Polar metabolites in human maternal feces by HILIC positive-mode LC-MS

Mothers in a mother–infant cohort collected stool around delivery and during the following months. Samples were homogenised in water, extracted with organic solvent, and profiled for polar metabolites by hydrophilic interaction chromatography with positive-ion mass spectrometry. Time points are pooled.

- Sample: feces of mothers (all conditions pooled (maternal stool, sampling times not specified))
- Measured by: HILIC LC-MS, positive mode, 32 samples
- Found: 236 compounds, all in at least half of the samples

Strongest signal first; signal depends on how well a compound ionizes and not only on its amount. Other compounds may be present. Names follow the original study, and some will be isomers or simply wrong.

Rank,Molecule,Seen in
1,Leucine,32/32
2,Phenylalanine,32/32
3,Isoleucine,32/32
4,Valine,32/32
5,Sphingosine,32/32
6,Tyrosine,32/32
7,Urobilin,32/32
8,Tryptophan,32/32
9,5alpha-Cholestanol,30/32
10,Biotin,32/32
11,Gamma-butyrobetaine,32/32
12,ADMA,32/32
13,SDMA,32/32
14,Bilirubin,32/32
15,Hypoxanthine,32/32
16,Thiamine,32/32
17,Pantothenic acid,32/32
18,Alloisoleucine,32/32
19,Cyclohexylamine,32/32
20,Solanidine,32/32
21,Dimethylglycine,32/32
22,Nicotinic acid,32/32
23,1-Methylhistidine,32/32
24,GABA,32/32
25,Xanthosine,32/32
26,Methylimidazoleacetic acid,32/32
27,N1-Acetylspermidine,32/32
28,beta-Alanine,32/32
29,Spermidine,32/32
30,Sphinganine,32/32
31,Urocanic acid,32/32
32,Choline,32/32
33,Betaine,32/32
34,Proline,32/32
35,Cer 18:1;O2/16:0,32/32
36,N-Acetyltryptophan,32/32
37,Arginine,32/32
38,Biliverdin,32/32
39,Proline betaine,32/32
40,3-Methylhistidine,32/32
41,Lysine,32/32
42,LPE 16:0,32/32
43,7-Aminomethyl-7-carbaguanine,32/32
44,Sarcosine,26/32
45,Acetylcholine,32/32
46,LPC 16:0,32/32
47,Carnitine,32/32
48,Glutamic acid,32/32
49,N-Methylproline,32/32
50,Xanthine,32/32
51,Pipecolic acid,32/32
52,4-Pyridoxic acid,32/32
53,Methionine,32/32
54,Guanine,32/32
55,PE 34:2,32/32
56,Citrulline,32/32
57,Cer 18:1;O2/24:1,32/32
58,DMGV,32/32
59,Homoarginine,32/32
60,7-Methylguanine,32/32
61,Piperine,32/32
62,Phytosphingosine,32/32
63,N-Acetylhistamine,32/32
64,Creatinine,32/32
65,"N6,N6,N6-Trimethyllysine",32/32
66,5-Hydroxytryptophan,32/32
67,N6-Acetyllysine,32/32
68,Acetaminophen,32/32
69,Trigonelline,32/32
70,Glutamine,32/32
71,PC 36:2,32/32
72,Linoleoyl ethanolamide,32/32
73,PE P-36:3,32/32
74,LPC 18:0,32/32
75,Imidazolepropionic acid,32/32
76,"1,7-Dimethyluric acid",32/32
77,SM 34:1;O2,32/32
78,Histamine,32/32
79,CAR 18:0,32/32
80,LPE 18:1,32/32
81,N-alpha-Acetylarginine,32/32
82,LPC 18:1,32/32
83,Alanine,32/32
84,Cytidine,32/32
85,CAR 20:0,32/32
86,Caffeine,32/32
87,N-Acetylgalactosamine,32/32
88,PE 36:2,32/32
89,N-Acetylputrescine,32/32
90,N1-Methyl-2-pyridone-5-carboxamide,32/32
91,LPE 18:0,32/32
92,Glycodeoxycholic acid or Glycochenodeoxycholic acid,32/32
93,Agmatine,32/32
94,5-Acetylamino-6-amino-3-methyluracil,32/32
95,"6,8-Dihydroxypurine",32/32
96,LPC 18:2,32/32
97,Pyridoxine,32/32
98,N-Methylserotonin,32/32
99,Inosine,32/32
100,N1-Acetylspermine,32/32
101,LPE 18:3,32/32
102,Histidine,32/32
103,Retinol,32/32
104,LPC 18:3,32/32
105,3-Methylxanthine,32/32
106,2'-Deoxyadenosine,32/32
107,Adenosine,32/32
108,Phenylacetylglutamine,32/32
109,Threonine,32/32
110,Methyl N-methylanthranilate,32/32
111,NMMA,32/32
112,Glycocholic acid,32/32
113,PE 36:4,32/32
114,Ala-Ala,32/32
115,PE P-34:3,32/32
116,1-Methylguanine,32/32
117,Pterin,32/32
118,4-Acetamidobutanoic acid,32/32
119,Cadaverine,32/32
120,PC 34:3,32/32
121,PE P-34:2,32/32
122,3-Methoxytyramine,32/32
123,Tyramine,32/32
124,CAR 16:0,32/32
125,N-Acetylornithine,32/32
126,Kynurenic acid,32/32
127,"N6,N6-Dimethyllysine",32/32
128,Methionine sulfoxide,32/32
129,Deoxyguanosine,32/32
130,Glycerophosphocholine,32/32
131,Putrescine,32/32
132,Serine,32/32
133,CAR 18:1,32/32
134,"N2,N2-Dimethylguanosine",32/32
135,2'-Deoxycytidine,32/32
136,3-(N-Acetylcystein-S-yl)acetaminophen,32/32
137,Creatine,32/32
138,5'-Methylthioadenosine,32/32
139,1-Methylnicotinamide,32/32
140,Imidazoleacetic acid,32/32
141,Oleoyl glycine,32/32
142,Taurine,32/32
143,SM with a 18:0 acyl chain,30/32
144,Cellobiose,32/32
145,Cytosine,32/32
146,1-Methylguanosine,32/32
147,LPE 18:2,32/32
148,S-Methylcysteine S-oxide,32/32
149,Aspartic acid,32/32
150,PC 30:0,32/32
151,Ribothymidine,32/32
152,CAR 2:0,32/32
153,CAR 26:0,32/32
154,CAR DC 3:0;Me,32/32
155,Glycine,32/32
156,LPE 20:0,31/32
157,Methylguanidine,32/32
158,Nicotinamide,32/32
159,Ornithine,32/32
160,Pyroglutamic acid,32/32
161,N-Acetylglutamine,32/32
162,CAR 18:2,32/32
163,LPC P-18:1,31/32
164,Xanthopterin,32/32
165,7-Methylxanthine,32/32
166,Isoxanthopterin,32/32
167,Histidinol,32/32
168,LPC 20:5,31/32
169,LPC 14:0,32/32
170,N-Acetylleucine,32/32
171,Atenolol,32/32
172,Serotonin,32/32
173,Asparagine,32/32
174,3-Hydroxyanthranilic acid,30/32
175,Hippuric acid,32/32
176,PE P-38:5,30/32
177,CAR 4:0,32/32
178,LPE 20:4,32/32
179,LPC P-16:1,29/32
180,S-Adenosylmethionine,31/32
181,Anserine,32/32
182,Uric acid,32/32
183,Hydroxyproline,32/32
184,Ectoine,32/32
185,Cystine,32/32
186,CAR 5:1,32/32
187,N-Lauroylglycine,32/32
188,LPC 20:1,25/32
189,PE P-36:5,28/32
190,1-Methyladenosine,32/32
191,N-Acetylalanine,32/32
192,Tryptamine,32/32
193,PE 34:0,31/32
194,SM 40:1;O2,28/32
195,CAR 3:0,32/32
196,N-Acetylaspartic acid,32/32
197,"N1,N12-Diacetylspermine",32/32
198,beta-Guanidinopropionic acid,31/32
199,Pseudouridine,32/32
200,SM with a 14:0 acyl chain,28/32
201,Dethiobiotin,32/32
202,1-Methylhistamine,32/32
203,CAR 14:0,32/32
204,Glucosamine,32/32
205,Homocitrulline,32/32
206,CAR 5:0;DC,32/32
207,CAR 18:1;OH,19/32
208,CAR 16:0;OH,25/32
209,PC O-34:3,27/32
210,LPC 20:4,24/32
211,2-Aminoheptanoic acid,32/32
212,CAR 5:0,31/32
213,N-Carbamoyl-beta-alanine,32/32
214,CAR 10:2,32/32
215,4-Guanidinobutanoic acid,32/32
216,SM 38:1;O2,16/32
217,Pantothenol,32/32
218,5-Methylcytosine,32/32
219,LPC 24:0,18/32
220,LPC 16:1,22/32
221,O-Methyladenosine,32/32
222,Guanidinoacetic acid,25/32
223,Carnosine,31/32
224,5-Hydroxylysine,29/32
225,PC O-36:5,16/32
226,N-Acetylmethionine,32/32
227,5-Hydroxymethyl-4-methyluric acid,31/32
228,5-Methylcytidine,21/32
229,CAR 9:0,24/32
230,CAR 14:1,17/32
231,CAR 7:0,19/32
232,CAR 6:0,17/32
233,CAR 12:0,21/32
234,CAR 14:2,19/32
235,CAR 4:0;OH,17/32
236,CAR 10:0,22/32

Leucine, phenylalanine, isoleucine and valine lead the list. The bacterial bilirubin product urobilin ranks well above bilirubin itself, as expected for an adult gut microbiota. Diet-derived compounds such as the potato alkaloid solanidine and piperine from pepper are also detected.